== SUGCT (Succinyl-CoA:glutarate-CoA transferase), Canis lupus [A0A5F4D2H1] ==

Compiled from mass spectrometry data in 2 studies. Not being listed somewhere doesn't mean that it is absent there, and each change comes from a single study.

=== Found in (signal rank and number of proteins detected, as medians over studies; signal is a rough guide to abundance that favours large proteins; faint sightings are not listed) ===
- endothelial colony-forming cells [no. 3300 of 7200 (1 study)]

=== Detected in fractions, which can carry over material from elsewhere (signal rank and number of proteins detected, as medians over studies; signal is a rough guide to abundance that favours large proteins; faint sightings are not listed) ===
- proximal colon, mucus [no. 950 of 3200 (1 study)]
- distal colon, mucus [no. 1100 of 3600 (1 study)]